## VPS33 – Vacuolar protein sorting-associated protein 33 in Saccharomyces cerevisiae [P20795]

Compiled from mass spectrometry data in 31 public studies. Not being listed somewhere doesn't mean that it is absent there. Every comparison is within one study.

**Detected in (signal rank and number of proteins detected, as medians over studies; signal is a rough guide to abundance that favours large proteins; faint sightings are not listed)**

  cultured cells: no. 2100 of 3900 (22 studies, middle half 1300 to 2500)

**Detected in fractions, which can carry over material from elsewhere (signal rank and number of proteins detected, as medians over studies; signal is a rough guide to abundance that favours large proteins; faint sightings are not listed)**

  cultured cells, vacuoles: no. 470 of 2000 (3 studies, 280 to 510)
  cultured cells, vacuolar membrane: no. 640 of 2600 (1 study)
  cultured cells, chromatin: no. 1200 of 4000 (1 study)

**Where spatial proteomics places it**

  endosome: yeast cells

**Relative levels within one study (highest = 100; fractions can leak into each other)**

  fractions of cultured cells: 6,000 g pellet 100, 12,000 g pellet 77, 3,000 g pellet 61, 24,000 g pellet 54, down to cytosol 20

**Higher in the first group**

  tunicamycin (4 h) vs untreated, in wild-type Saccharomyces cerevisiae cells grown in SCD medium: 1.8x (n=4)
  nitrogen limitation (C/N 115) vs carbon limitation, in Saccharomyces cerevisiae chemostat cultures at dilution rate 0.2 per hour: 2.1x (n=2)
  42 °C for 60 min vs 25 °C, Hsf1-depleted Msn2/4-deleted cells, in Saccharomyces cerevisiae cells: 1.9x (n=3)
  2 ug/ml tunicamycin (3 h) vs untreated, in whole-cell homogenate of Saccharomyces cerevisiae (strain SSY122) cells grown in SCD medium: 1.6x (n=3)

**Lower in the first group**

  10 h vs 0 h in sporulation medium, in diploid SK1 budding yeast cells: 2.6x (n=3)
  ethanol vs glucose as carbon source, wild type, in Saccharomyces cerevisiae cells: 1.6x (n=4)

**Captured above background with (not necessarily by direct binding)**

  GFP-Mrp17 pull-down vs GFP alone, in anti-GFP pull-downs from Saccharomyces cerevisiae cells expressing GFP, induced with galactose for 5 h: quantified only in GFP-Mrp17 (n=4)